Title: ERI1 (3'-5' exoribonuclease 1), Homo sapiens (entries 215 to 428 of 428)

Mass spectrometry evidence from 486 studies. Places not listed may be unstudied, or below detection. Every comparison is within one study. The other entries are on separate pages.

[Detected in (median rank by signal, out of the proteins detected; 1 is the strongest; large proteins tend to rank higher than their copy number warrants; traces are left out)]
• brain microvascular endothelial cells; #3300 of 4900 (3 studies, 2300 to 4700)
• UM-UC-3 cells; #3400 of 5200 (1 study)
• cultured adipocytes; #3700 of 6000 (1 study)
• melanoma cells; #4100 of 7400 (1 study)
• 1BR3-hTERT cells; #4100 of 7400 (1 study)
• bone marrow mesenchymal stem cells; #4000 of 7100 (1 study)
• JeKo-1 cells; #3600 of 5500 (1 study)
• U-87 MG cells; #4300 of 7900 (2 studies, 4200 to 4400)
• MCF10A cells; #4100 of 7300 (4 studies, 3200 to 4500)
• MCF-7 cells; #4100 of 7000 (16 studies, middle half 3300 to 4500)
• Ewing sarcoma xenograft tumors (Homo sapiens with Mus musculus); #3600 of 5600 (1 study)
• HPNE cells; #3400 of 4900 (1 study)
• Caco-2 cells; #4100 of 7100 (2 studies, 3800 to 4400)
• dermal fibroblasts; #4100 of 7100 (2 studies, 2700 to 5600)
• osteosarcoma cells; #4100 of 7100 (1 study)
• HaCaT cells; #4500 of 8400 (3 studies, 3300 to 4800)
• peripheral blood leukemia cells; #3700 of 5600 (2 studies, 3500 to 3800)
• cervical squamous cell carcinoma cells; #3900 of 6300 (1 study)
• CD34+ hematopoietic stem/progenitor cells; #4100 of 7000 (1 study)
• aortic endothelial cells; #4600 of 8600 (1 study)
• BJ-5ta cells; #3900 of 6400 (1 study)
• enteroids; #3900 of 6300 (1 study)
• THP-1 macrophages; #3700 of 5500 (2 studies, 3500 to 3900)
• OVCAR-3 cells; #4600 of 8700 (2 studies, 4500 to 4700)
• peripheral blood AML blasts; #3700 of 5500 (1 study)
• ML-2 cells; #3800 of 5800 (1 study)
• SNU-C5 cells (Homo sapiens with Escherichia coli); #4700 of 9100 (1 study)
• HMC3 cells; #4500 of 8100 (2 studies, 3700 to 5300)
• low-grade serous ovarian carcinoma cell lines; #3700 of 5500 (1 study)
• LM3 cells; #3600 of 5300 (1 study)
• DKFZ-BT66 cells; #3800 of 5700 (1 study)
• HUVEC-CS cells; #3900 of 5900 (1 study)
• HepG2 cells; #4600 of 8200 (8 studies, middle half 4300 to 5100)
• SNU-C5 cells; #4500 of 8000 (1 study)
• cholangiocytes; #4400 of 7500 (1 study)
• EGI-1 cells; #3900 of 5800 (1 study)
• fibroblasts (Homo sapiens with Human betaherpesvirus 5); #4200 of 6900 (1 study)
• 22Rv1 cells; #4000 of 6300 (2 studies, 3700 to 4400)
• lentoid bodies; #4800 of 8700 (1 study)
• DAOY cells; #4300 of 7000 (1 study)
• bone marrow plasma cells; #3900 of 5900 (1 study)
• articular chondrocytes; #4300 of 7200 (1 study)
• MM6 cells; #3900 of 5900 (1 study)
• synovial fibroblasts; #4000 of 6000 (1 study)
• AC16 cells; #4100 of 6500 (2 studies, 4100 to 4200)
• kidney tubular epithelial cells; #4900 of 9200 (1 study)
• mesenchymal stem cells; #4400 of 7200 (2 studies, 4300 to 4400)
• ARPE-19 cells; #4200 of 6600 (2 studies, 3300 to 5100)
• DKFZ-BT40 cells; #3900 of 5600 (1 study)
• Caco-2 cells (Homo sapiens with Severe acute respiratory syndrome coronavirus 2); #4500 of 7400 (1 study)
• iPSC-derived neural cells; #4700 of 8300 (1 study)
• T47D cells; #4100 of 6200 (2 studies, 3700 to 4500)
• BT-474 cells; #4100 of 6100 (3 studies, 3800 to 5200)
• umbilical vein endothelial cells; #4000 of 5900 (2 studies, 3600 to 4400)
• SET-2 cells; #4000 of 5900 (1 study)
• SD-1 cells; #4000 of 5700 (1 study)
• EBC-1 cells; #4400 of 7100 (1 study)
• Mono-Mac-6 cells; #4100 of 6000 (1 study)
• SKOV3-IP1 cells; #4200 of 6300 (1 study)
• Merkel cell carcinoma xenograft tumor (Homo sapiens with Mus musculus); #5500 of 11000 (1 study)
• KG-1 cells; #4100 of 6000 (1 study)
• TEX cells; #4400 of 6800 (1 study)
• cultured cancer cells; #4900 of 8300 (1 study)
• GP2d cells; #4200 of 6200 (1 study)
• prostate cancer cells; #5300 of 9600 (1 study)
• endothelial colony forming cells; #5000 of 8300 (1 study)
• HFFF2 cells; #4500 of 6700 (1 study)
• osteoblasts; #4700 of 7100 (1 study)
• NCI-H660 cells; #5400 of 9500 (1 study)
• PANC-1 cells; #5100 of 8200 (2 studies, 4900 to 5200)
• renal proximal tubular epithelial cells; #4900 of 7500 (1 study)
• embryonic stem cells; #5100 of 8100 (4 studies, 3500 to 5500)
• lung endothelial cells; #5200 of 8500 (1 study)
• KYSE-270 cells; #5100 of 8300 (1 study)
• PC-3 cells; #5200 of 8300 (2 studies, 4300 to 6000)
• renal proximal tubular epithelial cells (Homo sapiens with BK polyomavirus); #5000 of 7500 (1 study)
• kidney endothelial cells; #5300 of 8500 (1 study)
• liver endothelial cells; #5300 of 8400 (1 study)
• QBI-293 cells; #4800 of 7000 (1 study)
• HFFF-TERT fibroblasts (Homo sapiens with human cytomegalovirus); #5000 of 7300 (1 study)
• gastric cancer cell lines; #5100 of 7500 (1 study)
• HFFF-TERT fibroblasts (Homo sapiens with Human betaherpesvirus 5); #5200 of 7800 (1 study)
• SW1463 cells; #5600 of 8600 (1 study)
• 293T cells (Homo sapiens with Severe acute respiratory syndrome coronavirus 2); #5300 of 7600 (1 study)
• ovarian tumor; #5900 of 8900 (1 study)
• cardiac endothelial cells; #5700 of 8400 (1 study)
• foreskin fibroblasts; #5900 of 9000 (1 study)
• iPSC-derived macrophages; #6400 of 9100 (1 study)
• colorectal tumor; #6800 of 10000 (1 study)

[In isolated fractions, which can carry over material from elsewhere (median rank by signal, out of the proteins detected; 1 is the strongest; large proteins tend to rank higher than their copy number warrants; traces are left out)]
• K562 cells, lysosomes; #350 of 3700 (1 study)
• K562 cells, lysosomal insoluble fraction; #860 of 3600 (1 study)

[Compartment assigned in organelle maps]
• nucleus; U2OS cells, NCI-H1975 cells, NCI-H2009 cells, Flp-In 293 cells, HEK293 cells, CFBE41o- cells
• high-density nucleosol, including ribosome; HCC827 cells, MCF7 cells, NCI-H322 cells, U251 cells

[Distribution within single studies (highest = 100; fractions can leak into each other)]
• autonomic ganglia cancer cell lines 100, haematopoietic and lymphoid cancer cell lines 92, pleura cancer cell lines 86, thyroid cancer cells 78, down to biliary tract cancer cell lines 41
• BT-549 cells 100, HCC1954 cells 63, MCF7 cells 55, HCC1569 cells 52, down to HCC70 cells 41
• HCC38 cells 100, CAL-51 cells 100, SUM149PT cells 73, HCC1143 cells 72, down to HCC1419 cells 51
• BT-549 cells 100, MDA-MB-468 cells 72, MDA-MB-231 cells 63, HCC1937 cells 60, down to MDA-MB-453 cells 42
• UT-7 cells 100, SET-2 cells 83, MOLM-13 cells 83, KG-1a cells 82, down to HEL92.1.7 cells 35
• SK-N-AS cells 100, Jurkat cells 99, HEK293T cells 42, CAL-33 cells 38
• HCT116 cells 100, RPE1 cells 48, U2OS cells 42, HEK293T cells 29
• HLE cells 100, Huh7 cells 83, HLF cells 69, HuH-1 cells 64, down to SNU-182 cells 17
• K562 cells 100, NCI-H2030 cells 99, Jurkat cells 88, LPS141 cells 87, down to MCF7 cells 26
• SW1990 cells 100, AsPC-1 cells 63, MIA PaCa-2 cells 30, HPAC cells 26, down to PANC-1 cells 9
• Jurkat cells 100, K562 cells 71, HEK293 cells 66, RKO cells 59, down to HepG2 cells 5
• HLE cells 100, Huh7 cells 83, HLF cells 68, HuH-1 cells 64, down to SNU-182 cells 17
• JHOC-5 cells 100, IGROV1 cells 81, ES-2 cells 81, A2780 cells 67, down to KURAMOCHI cells 17

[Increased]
• 22Rv1 prostate cancer cells vs benign RWPE-1 cells, both in MEM — human 22Rv1 prostate cancer cells vs human RWPE-1 benign prostate epithelial cells — 1.8-fold (n=3)
• 24 h after induction vs uninduced, both DMSO vehicle — chromatin fraction of human BLaER1 cells — 2-fold (n=3)
• BT-549 triple-negative breast cancer cells vs non-tumorigenic MCF-10A cells — human BT-549 breast cancer cells vs human MCF-10A breast epithelial cells — 6.9-fold (n=9)
• BRG1 knockout after 8 months vs early time point — human HCT116 colorectal cancer cells — 1.3-fold (n=2)
• heat shock vs control — crude chromatin fraction of human HEK293 cells — 1.9-fold (n=3)
• MG132 vs DMSO in complete medium — human HEK293T cells — 1.5-fold (n=4)
• PNPLA3-I148M vs wild-type PNPLA3 — human Hep3B hepatoma cells with endogenous PNPLA3 (HiBiT-tagged) — 1.6-fold (n=8)
• MYLIP knockdown vs non-targeting control — lysosomes isolated by Lyso-IP from human K562 CRISPRi cells (total lysosomal extract) — 1.3-fold (n=3)
• LNCaP prostate cancer cells vs benign RWPE-1 cells, both in MEM — human LNCaP prostate cancer cells vs human RWPE-1 benign prostate epithelial cells — 1.7-fold (n=3)
• MDA-MB-231 triple-negative breast cancer cells vs non-tumorigenic MCF-10A cells — human MDA-MB-231 breast cancer cells vs human MCF-10A breast epithelial cells — 4.2-fold (n=9)
• ALKAL2 (24 h) vs untreated — human NB1 neuroblastoma cells — 1.5-fold (n=2)
• hypoxia (1% O2, 24 h) vs normoxia (20% O2, 24 h) — primary proximal tubular epithelial cells cultured from human kidney — 1.4-fold (n=3)
• 48 h after enzymatic dissociation vs undissociated monolayer — human induced pluripotent stem cell-derived retinal pigment epithelium monolayers — 1.4-fold (n=3)
• enlarged cells vs contact-inhibited cells, both in palbociclib for 6 days — human RPE1 cells arrested in G1 with palbociclib — 1.5-fold (n=3)
• 10 µM TBBPA vs DMSO (8 days) — in vitro differentiated human SGBS adipocytes — 1.7-fold (n=4)
• 10 µM TBBPS vs DMSO (8 days) — in vitro differentiated human SGBS adipocytes — 1.6-fold (n=4)
• 10 µM TCBPA vs DMSO (8 days) — in vitro differentiated human SGBS adipocytes — 1.8-fold (n=4)
• retinoic acid in 10% FBS for 6 days vs undifferentiated — human SH-SY5Y neuroblastoma cells — 4.4-fold (n=3)
• retinoic acid then retinoic acid plus TPA in 10% FBS for 6 days vs undifferentiated — human SH-SY5Y neuroblastoma cells — 2.4-fold (n=3)
• retinoic acid in 3% FBS for 6 days vs undifferentiated — human SH-SY5Y neuroblastoma cells — 2.8-fold (n=3)
• retinoic acid then retinoic acid plus TPA in 3% FBS for 6 days vs undifferentiated — human SH-SY5Y neuroblastoma cells — 1.7-fold (n=3)

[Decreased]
• 6 Gy irradiation (48 h) vs untreated, in PBRM1 knockout cells — human 1BR3-hTERT immortalized fibroblasts — 1.7-fold (n=2)
• CR-1-31-B (10 nM, 36 h) vs DMSO — human A375 melanoma cells — 1.5-fold (n=4)
• PR8 wild-type influenza A virus infection vs mock — human A549 cells — 1.6-fold (n=6)
• PR8 virus with NS1 F103/M106 infection vs mock — human A549 cells — 1.9-fold (n=6)
• cisplatin vs dimethylformamide vehicle — human A549 lung carcinoma cells — 1.5-fold (n=5)
• paraquat (100 µM, 24 h) vs untreated — primary human brain microvascular endothelial cells — 7.3-fold (n=3)
• tazemetostat vs DMSO, wild-type HIV-1 infection — human CD4+ T cells infected in vitro with wild-type HIV-1 — 1.5-fold (n=6)
• 1% O2 vs 20% O2 for 7 days — primary human coronary artery endothelial cells cultured for 7 days — quantified only in 20% O2 (n=5)
• FBL knockdown vs scrambled control, 48 h — cultured human cells — 1.4-fold (n=3)
• FBL knockdown vs scrambled control, 96 h — cultured human cells — 1.3-fold (n=3)
• 90 days of differentiation vs undifferentiated stem cells — human neocortex-derived neuroepithelial stem cell cultures — 3-fold (n=3)
• 120 days of differentiation vs undifferentiated stem cells — human neocortex-derived neuroepithelial stem cell cultures — 2.4-fold (n=2)
• orthochromatic stage vs polychromatophilic stage — FACS-sorted erythroid cells from in vitro differentiation of human CD34+ hematopoietic stem and progenitor cells — 1.6-fold (n=4)
• HSV-1 infection 36 h vs 0 h — human gingival fibroblasts cultured in vitro — 1.7-fold (n=3)
• HSV-1 infection 48 h vs 0 h — human gingival fibroblasts cultured in vitro — 1.8-fold (n=3)
• HSV-1 infection 72 h vs 0 h — human gingival fibroblasts cultured in vitro — 1.8-fold (n=3)
• chronic heat stress 39 °C for 1 day vs 37 °C, wild type — human HEK293T cells — 1.8-fold (n=3)
• chronic heat stress 39 °C for 4 days vs 37 °C, wild type — human HEK293T cells — 1.7-fold (n=3)
• chronic heat stress 39 °C for 1 day vs 37 °C, Hsp90α knockout — human HEK293T cells — 1.7-fold (n=3)
• chronic heat stress 39 °C for 4 days vs 37 °C, Hsp90α knockout — human HEK293T cells — 1.8-fold (n=3); this study has 2 more such comparisons
• miR-940 overexpression vs control pre-miR transfection — human HT-1080 fibrosarcoma cells — quantified only in control miR (n=4)
• PSTK knockout vs wild type — human HT-1080 cells — 1.9-fold (n=5)
• PHD2 and GSTP1 double knockout vs control — human HT29 colorectal cancer cells — 1.6-fold (n=3)
• ionizing radiation-induced senescence vs proliferating cells — human hTERT RPE-1 retinal pigment epithelial cells — 2.2-fold (n=4)
• day 7 vs day 0 of differentiation — human imBMEP-A immortalized bone marrow erythroid progenitor cells — 2.1-fold (n=8)
• replicative senescent vs proliferative — NP-40-insoluble fraction of human IMR90 lung fibroblasts — 1.5-fold (n=4)
• Inflachromene (5 days) vs untreated — proliferative early-passage human IMR90 lung fibroblasts — 2.3-fold (n=3)
• serum starvation (0.01% FBS, 1 day) vs complete medium — proliferative early-passage human IMR90 lung fibroblasts — 1.9-fold (n=3)
• Ngn2-induced neurons (18 days) vs hiPSCs — human hiPSC-derived Ngn2-induced neurons vs human hiPSCs — 7.6-fold (n=2)
• day 7 of neuronal induction vs undifferentiated iPSCs — human iPSC-derived cells carrying doxycycline-inducible NGN2, cultured feeder-free — 2.2-fold (n=3)
• passage 0 vs day 17 of differentiation — human induced pluripotent stem cells differentiated into keratinocytes in culture — 2.1-fold (n=5)
• day 7 of neuronal differentiation vs undifferentiated iPSCs — human KOLF2.1J iPSCs differentiated into neurons in culture — 4.5-fold (n=5)
• day 10 of neuronal differentiation vs undifferentiated iPSCs — human KOLF2.1J iPSCs differentiated into neurons in culture — 10-fold (n=5)
• day 21 of neuronal differentiation vs undifferentiated iPSCs — human KOLF2.1J iPSCs differentiated into neurons in culture — 150-fold (n=5)
• day 5 vs day 0 of doxycycline-induced NGN3 differentiation — human NGN3-inducible iPSC-derived neurons (NGN3m line) differentiated in culture — quantified only in Day 0 (n=3)
• day 5 vs day 3 of doxycycline-induced NGN3 differentiation — human NGN3-inducible iPSC-derived neurons (NGN3m line) differentiated in culture — quantified only in Day 3 (n=3)
• apical-out suspension culture vs Matrigel culture, both in differentiation medium for 6 days — human jejunal enteroids derived from adult stem cells — 2.8-fold (n=4)
• heat shock (3 h recovery) vs mock shock — NP-40-soluble proteins of human K562 cells — 1.4-fold (n=3)
• differentiation day 2 (48 h) vs proliferating myoblasts (day -1) — immortalized human KM155C25 skeletal muscle satellite cells — 1.5-fold (n=3)
• differentiation day 3 (72 h) vs proliferating myoblasts (day -1) — immortalized human KM155C25 skeletal muscle satellite cells — 1.4-fold (n=3)
• differentiation day 4 (96 h) vs proliferating myoblasts (day -1) — immortalized human KM155C25 skeletal muscle satellite cells — 1.3-fold (n=3)
• 10 nM R1881 vs ethanol vehicle — human LNCaP cells grown in charcoal-stripped serum medium — 2.6-fold (n=3)
• day 15 of differentiation vs day 0, wild type — human LUHMES cells differentiated towards neurons in culture — 2-fold (n=3)
• co-culture with neural progenitor cells vs spheroids alone — human MCF-7 breast cancer cells FACS-sorted from 3D spheroids — 1.6-fold (n=4)
• STARD7 shRNA knockdown vs control shRNA — human MCF7 breast cancer cells — 1.5-fold (n=3)
• palbociclib (7 days) vs DMSO, in serum-containing medium — human MDA-MB-231 breast cancer cells — 1.5-fold (n=2)
• palbociclib (7 days) vs DMSO, serum-free medium for the last 24 h — human MDA-MB-231 breast cancer cells — 1.4-fold (n=3)
• M1 polarization (LPS + IFN-gamma) vs M2 polarization (IL-4 + IL-13) — in vitro polarized macrophages derived from blood monocytes of healthy donors — 20-fold (n=3)
• ALKAL2 with lorlatinib vs ALKAL2 alone, 24 h — human NB1 neuroblastoma cells — 1.6-fold (n=2)
• MEK inhibitor (72 h) vs DMSO — human high-grade serous ovarian cancer cells — 2.5-fold (n=3)
• 5 uM brequinar (7 days) vs DMSO — human PaTu-8902 pancreatic cancer cells — 1.3-fold (n=3)
• day 3 vs day 0 of neuronal induction, 2D culture — human ReNcell neural stem cells differentiated into neurons — 1.8-fold (n=2)
• day 8 vs day 0 of neuronal induction, 2D culture — human ReNcell neural stem cells differentiated into neurons — 2.3-fold (n=2)
• day 18 vs day 0 of neuronal induction, 2D culture — human ReNcell neural stem cells differentiated into neurons — 2.1-fold (n=2)
• day 3 vs day 0 of neuronal induction, 3D culture — human ReNcell neural stem cells differentiated into neurons — 1.8-fold (n=2); this study has 2 more such comparisons
• miR-143 mimic vs scrambled control miRNA — primary human retinal endothelial cells — 1.5-fold (n=4)
• vemurafenib-resistant vs vemurafenib-sensitive parental cells — human RKO colon carcinoma cells — 1.6-fold (n=7)
• differentiated vs undifferentiated, wild type — human SH-SY5Y neuroblastoma cells — 1.7-fold (n=3)
• FT671 vs DMSO, undifferentiated — human SH-SY5Y neuroblastoma cells — 1.9-fold (n=3)
• Pladienolide B (1.5 nM, 48 h) vs untreated — human SW620 colorectal adenocarcinoma cells — 1.3-fold (n=3)
• PMA-differentiated M0 macrophages vs undifferentiated THP-1 monocytes — PMA-differentiated human THP-1 macrophages vs human THP-1 cells — 1.7-fold (n=3)
• 2% DMSO vs N2B27 medium without DMSO — human naive pluripotent stem cells differentiated in 2D culture toward trophectoderm — 1.7-fold
• 1 mM glyoxal (48 h) vs untreated — primary human umbilical vein endothelial cells (HUVEC) — 1.6-fold (n=4)
• laminar shear stress vs static — human umbilical vein endothelial cells (HUVEC) cultured under flow or static conditions — 2.1-fold (n=4)
• etoposide-resistant WERI-ETOR vs parental WERI-RB1 — human WERI-RB1 retinoblastoma cells — 1.7-fold (n=5)

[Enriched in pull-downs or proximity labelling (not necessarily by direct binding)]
• Nsp1 pull-down vs control pull-down — affinity purifications from human cells expressing SARS-CoV-2 Nsp1 — quantified only in Nsp1 (n=3)
• modified AMANZI A RNA pull-down vs sense control RNA pull-down — RNA pull-downs from nuclear extract of human cultured cells — 2.4-fold (n=3)
• unmodified AMANZI A RNA pull-down vs sense control RNA pull-down — RNA pull-downs from nuclear extract of human cultured cells — 2.2-fold (n=3)
• RPS3A-GFP pull-down vs untagged control — anti-GFP pull-downs from human HCT116 cells — 2.7-fold (n=3)
• wild-type FUBI-eS30-StHA pull-down vs HASt-GFP pull-down — StrepTactin pull-downs from human HEK293 Flp-In T-REx cells — quantified only in FUBI-eS30 WT (n=3)
• G73,74A FUBI-eS30-StHA pull-down vs HASt-GFP pull-down — StrepTactin pull-downs from human HEK293 Flp-In T-REx cells — quantified only in G73,74A mutant (n=3)
• G74V FUBI-eS30-StHA pull-down vs HASt-GFP pull-down — StrepTactin pull-downs from human HEK293 Flp-In T-REx cells — quantified only in G74V mutant (n=3)
• Flag-YTHDC1 pull-down vs empty vector pull-down — anti-FLAG pull-downs from human HEK293T cells — 3.9-fold (n=3)
• poly(I:C) vs poly(C) — nucleic acid affinity pull-downs from lysates of human THP-1 cells — 2.8-fold (n=4)
• 5' triphosphate ssRNA vs 5' hydroxyl ssRNA — nucleic acid affinity pull-downs from lysates of human THP-1 cells — 3.2-fold (n=3)
• 5' cap ssRNA vs 5' hydroxyl ssRNA — nucleic acid affinity pull-downs from lysates of human THP-1 cells — 2.4-fold (n=3)

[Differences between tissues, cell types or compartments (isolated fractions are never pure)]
• nucleus vs cytosol, resting cells — Homo sapiens CD4+ T cells — 1.5-fold lower (n=3)
• membrane/organelle fraction vs cytosol, resting cells — Homo sapiens CD4+ T cells — 1.4-fold lower (n=3)
• HLE cells vs PH5CH hepatocytes — Homo sapiens — 3.6-fold higher (n=3)
• KURAMOCHI vs CAOV3 cells — Homo sapiens — 3.2-fold lower (n=6)
• hSYN1::dTomato+ neurons vs SOX2::EGFP+ progenitors at day 40 — Homo sapiens — 2.1-fold lower (n=3)
• hSYN1::dTomato+ neurons vs SOX2::EGFP+ progenitors at day 60 — Homo sapiens — 1.9-fold lower (n=3)
• hSYN1::dTomato+ neurons vs SOX2::EGFP+ progenitors at day 90 — Homo sapiens — 2-fold lower (n=3)
• hSYN1::dTomato+ neurons vs SOX2::EGFP+ progenitors at day 120 — Homo sapiens — 2-fold lower (n=3)

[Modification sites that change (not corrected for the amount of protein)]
• K52 acetylation (Q8IV48): KANSL2 knockout vs wild type — human JJN3 multiple myeloma cells — 1.3-fold lower (n=4)
• S62 phosphorylation (Q8IV48): kinase-dead DYRK1A(K188R)-SFB vs wild-type DYRK1A-SFB overexpression — human RPE-1 retinal pigment epithelial cells — 1.4-fold higher (n=4)
• Y66 tyrosine phosphorylation (Q8IV48): 3-IB-PP1 (120 min) vs DMSO — human TMD8 B-cell lymphoma cells expressing analog-sensitive CSK-T266G — 2-fold lower (n=2)